Chd2, Chromodomain-helicase-DNA-binding protein 2, Mus musculus

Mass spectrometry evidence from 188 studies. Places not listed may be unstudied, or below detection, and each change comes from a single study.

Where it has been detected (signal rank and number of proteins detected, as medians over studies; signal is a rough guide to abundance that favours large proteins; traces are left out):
- marginal zone B cells — #43 of 4900 (1 study)
- primary myoblasts — #52 of 4100 (1 study)
- liver sinusoidal endothelial cells — #100 of 6500 (1 study)
- Hoxb8-derived neutrophils — #100 of 3900 (1 study)
- glomerular endothelial cells — #130 of 4000 (1 study)
- Hoxb8 progenitor cells — #200 of 4800 (1 study)
- AML cells — #220 of 5600 (1 study)
- Th17 cells — #330 of 6000 (1 study)
- mesangial cells — #340 of 3500 (1 study)
- cultured microglia — #810 of 7000 (1 study)
- podocytes — #590 of 3500 (1 study)
- muscle-tendon junction — #620 of 3400 (1 study)
- small intestine — #890 of 6900 (1 study)
- head — #900 of 5800 (1 study)
- spleen B cells — #910 of 5900 (2 studies, 42 to 1800)
- ileum — #1100 of 6100 (1 study)
- lymph node T cells — #1300 of 7000 (1 study)
- cortical neurons — #1200 of 5800 (4 studies, 970 to 3400)
- proximal colon — #1200 of 5900 (1 study)
- Ba/F3 cells — #1200 of 5300 (2 studies, 110 to 2300)
- gastruloids — #1200 of 5000 (1 study)
- B cells — #1400 of 6000 (3 studies, 55 to 1900)
- forebrain — #1700 of 7600 (1 study)
- tendon — #1200 of 3600 (1 study)
- naive CD8+ T cells — #1300 of 4700 (2 studies, 110 to 2600)
- preosteoclasts — #1500 of 5600 (1 study)
- activated CD4+ T cells — #1400 of 4600 (2 studies, 1100 to 1700)
- microglia — #1800 of 6600 (4 studies, 690 to 2800)
- neural stem cells — #1700 of 6500 (2 studies, 310 to 3200)
- glomerulus — #1400 of 4100 (2 studies, 200 to 2600)
- somites — #2000 of 7800 (1 study)
- inhibitory forebrain neurons — #1400 of 3800 (1 study)
- naive CD4+ T cells — #1500 of 4200 (2 studies, 810 to 2200)
- posterior presomitic mesoderm — #2100 of 7800 (1 study)
- cortical projection neurons — #920 of 1400 (1 study)
- ML-1 cells — #2000 of 7000 (1 study)
- spermatocytes — #2100 of 7000 (1 study)
- spinal cord stem cell cultures — #1800 of 4900 (1 study)
- Th2 cells — #2300 of 7200 (2 studies, 2100 to 2400)
- embryo head — #2300 of 7400 (1 study)
- cortical thymic epithelial cells — #1500 of 2900 (1 study)
- natural killer cells — #1900 of 4600 (1 study)
- CGR8 cells — #2100 of 6000 (1 study)
- skin fibroblasts — #2000 of 5400 (1 study)
- NIH-3T3 cells — #2100 of 5700 (3 studies, 470 to 4700)
- induced regulatory T cells — #1700 of 3800 (1 study)
- round spermatids — #2400 of 7000 (1 study)
- anterior presomitic mesoderm — #2500 of 7800 (1 study)
- E0771 cells — #2200 of 6000 (1 study)
- colon epithelium (Mus musculus with Citrobacter rodentium) — #2300 of 6300 (1 study)
- γδT17 cells — #2400 of 6100 (1 study)
- embryonic stem cells — #2500 of 7000 (8 studies, middle half 1400 to 3300)
- lung neutrophils — #2000 of 4200 (1 study)
- CD4+ T cells — #2600 of 7100 (6 studies, 800 to 4200)
- lung fibroblasts — #2600 of 7100 (1 study)
- spermatogonia — #2400 of 5900 (2 studies, 1700 to 3200)
- pluripotent stem cells — #2700 of 7000 (1 study)
- LLC cells — #2500 of 5500 (1 study)
- T cells — #2600 of 6100 (3 studies, 1400 to 3100)
- colon epithelial cells — #2900 of 7300 (2 studies, 2600 to 3200)
- neocortex — #2400 of 5100 (1 study)
- spinal cord macrophages — #3300 of 8400 (1 study)
- cytotoxic T cells — #2900 of 6700 (4 studies, 120 to 3300)
- NSC-34 cells — #2900 of 6300 (1 study)
- distal colon — #2800 of 6000 (1 study)
- activated B cells — #3200 of 7800 (2 studies, 3200 to 3300)
- ovary — #2800 of 5900 (1 study)
- forebrain excitatory neurons — #2500 of 4700 (1 study)
- bone marrow-derived macrophages — #3300 of 7800 (1 study)
- CD8+ T cells — #3200 of 6800 (9 studies, middle half 2200 to 3900)
- hepatoma cells — #3600 of 8600 (1 study)
- glomeruli — #3800 of 9700 (1 study)
- alveolar type 2 cells — #2400 of 3700 (1 study)
- muscle stem cells — #3000 of 5900 (2 studies, 2900 to 3100)
- prefrontal cortex — #3200 of 6400 (1 study)
- brain endothelial cells — #3200 of 6400 (2 studies, 1800 to 4700)
- brain — #3500 of 7300 (6 studies, 2800 to 4500)
- hepatocytes — #3400 of 7100 (2 studies, 2600 to 4300)
- liver — #3300 of 6400 (13 studies, middle half 2700 to 4000)
- mIMCD-3 cells — #2800 of 4700 (1 study)
- cerebral cortex — #3500 of 7000 (3 studies, 1900 to 3700)
- pancreatic islets — #3800 of 8400 (3 studies, 1100 to 5900)
- activated splenocytes — #3000 of 5000 (1 study)
- cortical astrocytes — #3400 of 6500 (1 study)
- N9 microglia — #3400 of 6300 (1 study)
- heart — #3000 of 4900 (1 study)
- MH22a cells — #3400 of 6300 (1 study)
- T-cell blasts — #2800 of 4100 (1 study)
- retina — #3300 of 5800 (3 studies, 2500 to 3900)
- kidney — #3400 of 5800 (7 studies, 270 to 5500)
- neural retina — #3500 of 6200 (2 studies, 3200 to 3800)
- lung adenocarcinoma cells — #3400 of 5500 (1 study)
- peritoneal mast cells — #3100 of 4700 (1 study)
- primary neurons — #4400 of 9200 (1 study)
- cerebellum — #3700 of 6600 (3 studies, 2800 to 4000)
- B16 cells — #3500 of 5600 (1 study)
- hematopoietic progenitor cells — #3800 of 6600 (1 study)
- cancer-associated fibroblasts — #3500 of 5500 (1 study)
- kidney glomerulus — #4500 of 8800 (1 study)
- blood progenitor cells — #4400 of 8300 (1 study)
- lung — #4400 of 7900 (7 studies, 590 to 6200)
- mast cells — #4000 of 6600 (1 study)
- intestine — #4400 of 8000 (1 study)
- MutuDC cells — #4000 of 6400 (1 study)
- lung tumor — #3800 of 5500 (1 study)
- spleen — #4500 of 7800 (6 studies, 2500 to 5200)
- C2C12 cells — #4400 of 7200 (1 study)
- IMG microglial cells — #4600 of 7700 (2 studies, 4300 to 4900)
- subcutaneous adipose tissue — #4900 of 8700 (1 study)
- visceral adipose tissue — #4900 of 8700 (1 study)
- MIN6 cells — #4900 of 8300 (1 study)
- BV-2 cells — #4600 of 7100 (2 studies, 4100 to 5000)
- hippocampus — #4500 of 6900 (4 studies, 2800 to 4900)
- fibroblasts — #4900 of 7900 (1 study)
- embryonic fibroblasts — #4500 of 6700 (3 studies, 2700 to 4800)
- brown adipose tissue — #4900 of 7900 (1 study)
- thymus — #4900 of 7900 (2 studies, 4700 to 5100)
- testis — #5900 of 8600 (3 studies, 4200 to 7100)

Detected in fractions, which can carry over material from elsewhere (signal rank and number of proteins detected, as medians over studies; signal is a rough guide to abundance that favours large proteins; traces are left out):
- embryonic stem cells, mitotic chromosomes — #25 of 3100 (1 study)
- forebrain excitatory neurons, nucleus — #140 of 2100 (1 study)
- liver, pericentric heterochromatin — #430 of 2100 (1 study)
- brain, pericentric heterochromatin — #510 of 2800 (1 study)
- pluripotent stem cells, chromatin — #990 of 5600 (1 study)
- embryonic stem cells, chromatin — #1200 of 7900 (1 study)
- bone marrow, cytoplasm — #1700 of 7300 (1 study)
- C2C12 cells, nucleus — #1600 of 5800 (1 study)

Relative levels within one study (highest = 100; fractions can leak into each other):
- glomerular endothelial cells 100, mesangial cells 70, podocytes 23
- liver pericentric heterochromatin 100, brain pericentric heterochromatin 69, brain nucleus 1, liver nucleus 1
- skeletal muscle 100, muscle-tendon junction 57, tendon 32
- cultured microglia 100, microglia 41, BV-2 cells 1
- dorsal root ganglion 100, paw skin 24, dorsal spinal cord 12
- fractions of neural stem cells: nucleus 100, whole 32, cytosol 23

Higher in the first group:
- MYCi361 vs untreated, both activated, in primary B cells from mouse lymph nodes: 1.7x (n=3)
- quizartinib (24 h) vs untreated, in mouse Ba/F3 cells expressing FLT3-ITD with the insertion in the juxtamembrane domain: 1.5x (n=4)
- quizartinib (24 h) vs untreated, in mouse Ba/F3 cells expressing FLT3-ITD with the insertion in the tyrosine kinase domain: 1.6x (n=4)
- L-carnitine vs none, both under mTOR inhibitor for 5 days, in single pre-implantation mouse embryos: quantified only in 5 d mTORi + carnitine (n=4)
- 2iL to serum/LIF for 7 days vs 2iL, in mouse E14Tg2a embryonic stem cells: quantified only in SL day 7 (n=3)
- 2i + LIF medium vs serum + LIF medium, in chromatin purified by SPACE from 46C mouse embryonic stem cells: 1.7x (n=2)
- day 4 neutrophils vs day 0 progenitors, control cells, in neutrophils differentiated from mouse Hoxb8 cells for 4 days vs mouse Hoxb8 cell-derived progenitors, before differentiation: 2.5x (n=3)
- unilateral ureteral obstruction vs sham operation, in kidney of adult mice: 3.1x (n=5)
- Mettl9 knockout vs wild type, in neural stem cells differentiated in culture from mouse E14 embryonic stem cells: quantified only in Mettl9 KO (n=3)
- zygotene vs leptotene spermatocytes, in sorted male germ cells from mouse testis: 2x (n=3)

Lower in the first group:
- LPS + IL-4 stimulation vs naive, in primary B cells from mouse lymph nodes, activated in culture: 26x (n=3)
- activated vs naive, in primary B cells from mouse lymph nodes: 2.3x (n=3)
- LPS and IL-4 (24 h) vs naive, in CD19+ B cells sorted from lymph nodes of adult C57BL/6 mice: 1.7x (n=3)
- anti-CD40 (40 h) vs naive, in B cells purified from lymph nodes of adult C57BL/6 mice: 1.5x (n=3)
- anti-CD40 + IL-4 (40 h) vs naive, in B cells purified from lymph nodes of adult C57BL/6 mice: 3x (n=3)
- anti-IgM (40 h) vs naive, in B cells purified from lymph nodes of adult C57BL/6 mice: 1.7x (n=3)
- anti-IgM + anti-CD40 (40 h) vs naive, in B cells purified from lymph nodes of adult C57BL/6 mice: 2x (n=3); this study has 2 more such comparisons
- 4 weeks vs 1 week of age, in brain of C57BL/6J mice: 1.6x (n=9)
- CD3/CD28 activation for 48 h vs non-stimulated, empty vector, in primary CD4+ T cells from mice transduced with an empty vector: 1.6x (n=4)
- CD3/CD28 stimulation for 48 h vs not stimulated, Foxk1 knockout, in CD8+ T cells from wild-type mice: 1.8x (n=4)
- DSS colitis day 80 vs healthy, in decellularized extracellular matrix of colon from mice: 2.6x (n=5)
- day 3 vs day 0 of reprogramming, CYLD-deficient, in mouse embryonic fibroblasts and early iPSC colonies during reprogramming with Yamanaka factors: 1.7x (n=3)
- 24 h of epiblast-like cell induction vs untreated, in mouse embryonic stem cells (E14TG2a) differentiated towards epiblast-like cells: 2.7x (n=4)
- 48 h vs 0 h, in mouse embryonic stem cell-derived gastruloids: quantified only in 0 h (n=3)
- 72 h vs 0 h, in mouse embryonic stem cell-derived gastruloids: quantified only in 0 h (n=3)
- 96 h vs 0 h, in mouse embryonic stem cell-derived gastruloids: quantified only in 0 h (n=3)
- 4 weeks vs 1 week of age, in kidney of C57BL/6J mice: 1.6x (n=10)
- 4 weeks vs 1 week of age, in liver of C57BL/6J mice: 1.5x (n=10)
- round spermatids vs late diplotene spermatocytes, in sorted male germ cells from mouse testis: 1.8x (n=3)

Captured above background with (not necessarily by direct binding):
- flow-sorted mitotic chromosomes vs mitotic lysate pellet, in mitotic lysate pellet of metaphase-arrested mouse E14Tg2a embryonic stem cells: 4.3x (n=3)

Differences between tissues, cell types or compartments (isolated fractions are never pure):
- pericentric heterochromatin vs whole nuclei, brain, in Mus musculus brain: 66x higher (n=3)
- isolated brain endothelial cells vs full brain tissue, in Mus musculus: quantified only in Brain endothelial cells (n=4)
- dorsal spinal cord vs dorsal root ganglia, in Mus musculus: 7.9x lower (n=6)
- pericentric heterochromatin vs whole nuclei, liver, in Mus musculus liver: 73x higher (n=3)
- nucleus vs whole cell input, in mouse neural stem cells: 3x higher (n=4)
- nucleus vs cytosol, in mouse neural stem cells: 4.3x higher (n=4)
- pDC vs cDC1, in Mus musculus: 2.9x higher (n=4)
- podocytes vs endothelial cells, in Mus musculus: 4.3x lower (n=5)
- TIS vs parental cell lysate, in Mus musculus T-cell blasts: 3.4x higher (n=3)
- tendon vs central muscle, in soleus muscle of mice, dissected into parts: 3.2x lower (n=4)

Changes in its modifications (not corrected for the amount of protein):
- S1365 phosphorylation (E9PZM4): 72 h of epiblast-like cell induction vs untreated, in mouse embryonic stem cells (E14TG2a) differentiated towards epiblast-like cells: quantified only in 0 min (n=4)
- S1365 phosphorylation (E9PZM4): day 3 vs day 1 after plating, Erk1 R84H, in mouse NIH3T3 cell clones stably expressing human Erk1: 2x higher (n=3)
- S1369 phosphorylation (E9PZM4): 72 h of epiblast-like cell induction vs untreated, in mouse embryonic stem cells (E14TG2a) differentiated towards epiblast-like cells: 20x lower (n=4)
- S1373 phosphorylation (E9PZM4): 72 h of epiblast-like cell induction vs untreated, in mouse embryonic stem cells (E14TG2a) differentiated towards epiblast-like cells: 20x lower (n=4)
- S1373 phosphorylation (E9PZM4): pilocarpine-induced status epilepticus vs mock treatment, both 4 h after, diazepam given to both, in hippocampus of adult male C57BL/6N mice: 1.3x higher (n=4)
- S1560 phosphorylation (E9PZM4): pilocarpine-induced status epilepticus vs mock treatment, both 4 h after, diazepam given to both, in hippocampus of adult male C57BL/6N mice: 3.2x higher (n=4)
- S1560 phosphorylation (E9PZM4): pilocarpine-induced status epilepticus vs mock treatment, both 24 h after, diazepam given to both, in hippocampus of adult male C57BL/6N mice: 2.5x higher (n=4)
- S1727 phosphorylation (E9PZM4): insulin stimulation vs no insulin, both untreated, in 3T3-L1 adipocytes differentiated in culture from fibroblasts: 7.3x higher (n=4)
- S1727 phosphorylation (E9PZM4): insulin (100 nM, 10 min) vs no insulin, in control cells, in mouse 3T3-L1 adipocytes differentiated in culture: 12x higher (n=6)
- S1727 phosphorylation (E9PZM4): insulin (100 nM, 10 min) vs no insulin, in dexamethasone-treated cells, in mouse 3T3-L1 adipocytes differentiated in culture: 6.2x higher (n=4)
- S1727 phosphorylation (E9PZM4): insulin (100 nM, 10 min) vs no insulin, in TNF-treated cells, in mouse 3T3-L1 adipocytes differentiated in culture: 4.8x higher (n=4)
- S1727 phosphorylation (E9PZM4): TNF vs untreated, both insulin-stimulated, in mouse 3T3-L1 adipocytes differentiated in culture: 1.7x lower (n=4)
- S1727 phosphorylation (E9PZM4): antimycin A vs untreated, both insulin-stimulated, in mouse 3T3-L1 adipocytes differentiated in culture: 1.6x lower (n=4)
- S1727 phosphorylation (E9PZM4): EPO vs untreated, wild-type JAK2, in mouse Ba/F3 pro-B cells expressing JAK2: 2.4x higher (n=4)
- S1727 phosphorylation (E9PZM4): ruxolitinib and EPO vs EPO alone, wild-type JAK2, in mouse Ba/F3 pro-B cells expressing JAK2: 5.3x lower (n=4)
- S1727 phosphorylation (E9PZM4): 32 °C vs 37 °C, both in 350 mOsm/l medium, in quiescent primary lung fibroblasts from mice, grown to confluence in culture: 1.6x lower (n=2)
- S1794 phosphorylation (E9PZM4): quizartinib (24 h) vs untreated, in mouse Ba/F3 cells expressing FLT3-ITD with the insertion in the juxtamembrane domain: 3.5x lower (n=4)
- S1794 phosphorylation (E9PZM4): 72 h of epiblast-like cell induction vs untreated, in mouse embryonic stem cells (E14TG2a) differentiated towards epiblast-like cells: 6.4x lower (n=4)
- S1800 phosphorylation (E9PZM4): chronic insulin vs untreated, both insulin-stimulated, in mouse 3T3-L1 adipocytes differentiated in culture: 2.1x lower (n=4)
- S1800 phosphorylation (E9PZM4): EPO vs untreated, wild-type JAK2, in mouse Ba/F3 pro-B cells expressing JAK2: 2.6x lower (n=4)
- S1800 and/or S1806 phosphorylation (E9PZM4): 72 h of epiblast-like cell induction vs untreated, in mouse embryonic stem cells (E14TG2a) differentiated towards epiblast-like cells: 4.7x lower (n=4)
- S1806 phosphorylation (E9PZM4): chronic insulin vs untreated, both insulin-stimulated, in mouse 3T3-L1 adipocytes differentiated in culture: 2.4x lower (n=4)
- S1806 phosphorylation (E9PZM4): EPO vs untreated, wild-type JAK2, in mouse Ba/F3 pro-B cells expressing JAK2: 2.6x lower (n=4)
- S75 phosphorylation (E9PZM4): Ybx1 shRNA knockdown vs non-targeting shRNA, in mouse Ba/F3 pro-B cells expressing JAK2 V617F: 1.6x lower (n=4)